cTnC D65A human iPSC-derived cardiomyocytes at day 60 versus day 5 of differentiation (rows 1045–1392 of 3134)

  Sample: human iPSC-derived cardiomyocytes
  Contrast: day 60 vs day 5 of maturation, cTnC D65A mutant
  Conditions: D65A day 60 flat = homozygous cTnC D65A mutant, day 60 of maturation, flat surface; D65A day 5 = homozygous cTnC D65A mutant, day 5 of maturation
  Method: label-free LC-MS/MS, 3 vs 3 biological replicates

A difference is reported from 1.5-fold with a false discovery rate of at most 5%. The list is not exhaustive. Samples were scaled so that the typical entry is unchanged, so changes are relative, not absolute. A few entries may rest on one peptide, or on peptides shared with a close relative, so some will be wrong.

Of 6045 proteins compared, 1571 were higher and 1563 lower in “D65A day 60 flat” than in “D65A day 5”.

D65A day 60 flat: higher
RASAL2: 8.7-fold; PCMTD1: 8.7-fold; NCOA7: 8.7-fold; HECA: 8.7-fold; UGP2: 8.6-fold; HSDL2: 8.6-fold; NDUFAF6: 8.6-fold; HRC: 8.6-fold; GSDME: 8.6-fold; ATP2A2: 8.5-fold; HNMT: 8.5-fold.
CRELD1: 8.5-fold; ATP5MG: 8.5-fold; DHRS4L2: 8.5-fold; HERC1: 8.5-fold; SPATA20: 8.4-fold; RAB2A: 8.3-fold; MYH14: 8.3-fold; ITSN2: 8.3-fold; RNF185: 8.3-fold; ANXA1: 8.3-fold; CACNA2D1: 8.2-fold.
ACTN1: 8.2-fold; NEBL: 8.2-fold; POLG2: 8-fold; CASP7: 8-fold; COX7A2L: 8-fold; AAK1: 8-fold; SDHC: 8-fold; ITM2B: 8-fold; TMTC4: 7.9-fold; FIS1: 7.9-fold; GSTM2: 7.9-fold.
COQ3: 7.9-fold; RAPH1: 7.9-fold; ASPG: 7.9-fold; LRPAP1: 7.8-fold; FBN1: 7.8-fold; AFAP1: 7.8-fold; GNA12: 7.8-fold; ACTN2: 7.8-fold; DCTN5: 7.8-fold; NR2F2: 7.8-fold; ISOC1: 7.7-fold.
OR1E3: 7.7-fold; ANTXR1: 7.7-fold; MDK: 7.7-fold; TMEM126A: 7.7-fold; ARHGAP10: 7.6-fold; FAM184B: 7.6-fold; NFKB1: 7.6-fold; PLXNA3: 7.6-fold; TGFB1I1: 7.5-fold; GNPDA2: 7.5-fold; CDC42EP3: 7.5-fold.
AGPAT1: 7.5-fold; ETHE1: 7.5-fold; SDR39U1: 7.4-fold; BAG3: 7.4-fold; CAV1: 7.4-fold; ADCK1: 7.4-fold; SLC1A5: 7.4-fold; LAMA5: 7.4-fold; SIPA1L2: 7.3-fold; KLHL3: 7.3-fold; CRMP1: 7.3-fold.
BACE1: 7.3-fold; ALDH4A1: 7.3-fold; TRIM56: 7.3-fold; DIABLO: 7.3-fold; COMTD1: 7.3-fold; SGSH: 7.3-fold; EHD2: 7.2-fold; PARVA: 7.2-fold; SLC27A1: 7.2-fold; ATP5PO: 7.2-fold; TXNRD2: 7.1-fold.
COL11A2: 7.1-fold; PYGL: 7.1-fold; ANO6: 7.1-fold; EGFL7: 7.1-fold; HIP1R: 7-fold; TFRC: 7-fold; ERGIC2: 7-fold; XPNPEP3: 7-fold; OSBPL2: 7-fold; CHN2: 7-fold; PON2: 7-fold.
PDK1: 7-fold; P4HA2: 7-fold; VPS37B: 7-fold; PVR: 6.9-fold; FPGT: 6.9-fold; IVD: 6.9-fold; STAT3: 6.9-fold; DUSP19: 6.9-fold; MRPS18C: 6.9-fold; ARL6IP5: 6.9-fold; DNAJB4: 6.9-fold.
IGFBP7: 6.8-fold; COMM domain-containing protein (A0A2R8Y600): 6.8-fold; SLC12A4: 6.8-fold; MCCC1: 6.8-fold; FILIP1: 6.8-fold; ATP13A3: 6.8-fold; SYNE1: 6.8-fold; MBLAC2: 6.8-fold; TBX20: 6.7-fold; PRKACB: 6.7-fold; TNMD: 6.7-fold.
ABCC10: 6.7-fold; TXNIP: 6.7-fold; CHST14: 6.7-fold; OPTN: 6.6-fold; SLC25A6: 6.6-fold; PLBD2: 6.6-fold; COLGALT2: 6.5-fold; COQ8A: 6.5-fold; CLPTM1: 6.4-fold; PRKAA1: 6.4-fold; ANXA3: 6.4-fold.
ZDHHC17: 6.4-fold; PDLIM5: 6.4-fold; EML2: 6.4-fold; BCAT2: 6.4-fold; GYS1: 6.3-fold; ADAMTS1: 6.3-fold; PTPRK: 6.3-fold; COL9A1: 6.3-fold; CRPPA: 6.3-fold; ACTA2: 6.3-fold; MAP3K20: 6.3-fold.
KALRN: 6.3-fold; CAMK2A: 6.3-fold; SAA2: 6.3-fold; KLHL21: 6.2-fold; ETFRF1: 6.2-fold; CS: 6.2-fold; PHKA2: 6.2-fold; FUCA1: 6.2-fold; ANXA2: 6.1-fold; COL5A1: 6.1-fold; PDHA1: 6.1-fold.
MPPE1: 6.1-fold; FAT1: 6-fold; ACADL: 6-fold; CLIC5: 6-fold; CPTP: 6-fold; IDH3A: 6-fold; CSRP1: 6-fold; SIL1: 6-fold; SRR: 5.9-fold; RAB12: 5.9-fold; ERAP1: 5.9-fold.
ATP5F1D: 5.9-fold; PEA15: 5.9-fold; PTRH1: 5.9-fold; MCU: 5.9-fold; SFXN3: 5.9-fold; EHD4: 5.9-fold; RFX8: 5.9-fold; COL4A5: 5.9-fold; ETFA: 5.8-fold; CYB5R3: 5.8-fold; RUSF1: 5.8-fold.
DSTN: 5.8-fold; TARS2: 5.8-fold; ATP1A3: 5.7-fold; OXCT1: 5.7-fold; RSAD1: 5.7-fold; PRPF40B: 5.7-fold; RNH1: 5.7-fold; RFTN1: 5.7-fold; SORCS1: 5.7-fold.

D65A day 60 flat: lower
DHX33: 6.4-fold; SORL1: 6.4-fold; CAPG: 6.4-fold; IGF1R: 6.4-fold; GALNT12: 6.4-fold; PEDS1-UBE2V1: 6.3-fold; SARDH: 6.3-fold; CAPN9: 6.3-fold; SNX1: 6.3-fold; LIG1: 6.3-fold; RIF1: 6.3-fold; DCTPP1: 6.3-fold; RBM10: 6.3-fold; SPTBN2: 6.2-fold; DYRK1A: 6.2-fold; CDC5L: 6.2-fold; PDAP1: 6.1-fold; TONSL: 6.1-fold; SUPT6H: 6.1-fold; KHNYN: 6.1-fold; AKAP8: 6.1-fold; PRPF39: 6.1-fold; RPP25L: 6.1-fold; POP1: 6.1-fold; PTMS: 6.1-fold; RBM6: 6.1-fold; CHD8: 6.1-fold; GINS3: 6.1-fold; TRIM33: 6.1-fold.
CHD1: 6-fold; KIF4A: 6-fold; YTHDF3: 6-fold; NT5DC1: 6-fold; FTH1: 6-fold; CSNK2B: 6-fold; UBE2G1: 6-fold; POLE: 6-fold; NES: 6-fold; DDT: 6-fold; TFDP1: 6-fold; DUSP7: 5.9-fold; RPS6: 5.9-fold; ITSN1: 5.9-fold; CIAO2B: 5.9-fold; ORC4: 5.9-fold; BRD7: 5.9-fold; GTF2F1: 5.9-fold; AAGAB: 5.9-fold; FBL: 5.8-fold; DNMT1: 5.8-fold; POLD3: 5.8-fold; BCAS2: 5.8-fold; ERCC6L: 5.8-fold; RPL27A: 5.8-fold; RNF40: 5.8-fold; MAEA: 5.8-fold; SLX9: 5.8-fold; ZNF318: 5.7-fold.
NCCRP1: 5.7-fold; PCNA: 5.7-fold; CDC37: 5.7-fold; WDR12: 5.7-fold; MIER1: 5.7-fold; RAB31: 5.7-fold; YPEL5: 5.6-fold; FBXO2: 5.6-fold; UCK1: 5.6-fold; NUB1: 5.6-fold; DCP1B: 5.6-fold; SRP14: 5.6-fold; DNAJB12: 5.6-fold; BNIPL: 5.6-fold; ARID1A: 5.6-fold; UNC119B: 5.5-fold; DHCR24: 5.5-fold; BMPER: 5.5-fold; SRSF11: 5.5-fold; SNF8: 5.5-fold; PKP4: 5.5-fold; PPWD1: 5.4-fold; CROCC: 5.4-fold; ARID1B: 5.4-fold; CETN2: 5.4-fold; RANBP9: 5.4-fold; GPKOW: 5.4-fold; DYNLL2: 5.4-fold; PCM1: 5.4-fold.
SH3GL1: 5.4-fold; PRKCSH: 5.4-fold; UTP14A: 5.4-fold; VRTN: 5.4-fold; ZNF207: 5.4-fold; HASPIN: 5.3-fold; RPS24: 5.3-fold; NUDT15: 5.3-fold; DNAAF2: 5.3-fold; SNRPA1: 5.3-fold; RAP2C: 5.3-fold; GNA13: 5.3-fold; CEP55: 5.3-fold; PHF5A: 5.3-fold; WASHC2A: 5.3-fold; RCC2: 5.3-fold; NUP37: 5.2-fold; PDCL: 5.2-fold; EXOSC1: 5.2-fold; PKP3: 5.2-fold; KCTD2: 5.2-fold; TFCP2: 5.1-fold; RFX3: 5.1-fold; H1-5: 5.1-fold; EIF2S2: 5.1-fold; SF3B6: 5.1-fold; CCAR1: 5.1-fold; BPTF: 5.1-fold; SNRPF: 5.1-fold.
RBM3: 5.1-fold; PTMA: 5.1-fold; IGF2BP3: 5.1-fold; MED27: 5.1-fold; PPM1H: 5.1-fold; MED17: 5.1-fold; OGFOD1: 5.1-fold; ZCCHC8: 5.1-fold; LIG3: 5.1-fold; NOC2L: 5-fold; UBE2C: 5-fold; SALL2: 5-fold; POLR1C: 5-fold; CCNA2: 5-fold; DHX57: 5-fold; CWC27: 5-fold; ZC4H2: 5-fold; LMBRD1: 5-fold; NOL6: 4.9-fold; MED13L: 4.9-fold; PRRC2B: 4.9-fold; RFC4: 4.9-fold; VIRMA: 4.9-fold; PDE9A: 4.9-fold; STAU2: 4.9-fold; EIF2D: 4.9-fold; UMPS: 4.9-fold; DBR1: 4.9-fold; CCDC97: 4.9-fold.
ZNF362: 4.9-fold; MCM6: 4.9-fold; ZW10: 4.9-fold; NPM3: 4.9-fold; CDC73: 4.9-fold; RFC5: 4.9-fold; STXBP4: 4.9-fold; GTF3C2: 4.9-fold; RNASEH2B: 4.8-fold; IGF2BP1: 4.8-fold; RIOX2: 4.8-fold; ZC3H15: 4.8-fold; MCM2: 4.8-fold; CA14: 4.8-fold; CNOT3: 4.8-fold; TXNL4B: 4.8-fold; WAPL: 4.8-fold; RBPMS2: 4.8-fold; CASP2: 4.8-fold; NCAPG: 4.8-fold; SH3PXD2B: 4.8-fold; QTRT2: 4.8-fold; RRS1: 4.8-fold; POU2F1: 4.8-fold; CAAP1: 4.8-fold; CHP1: 4.7-fold; UCK2: 4.7-fold; UTP11: 4.7-fold; SFSWAP: 4.7-fold.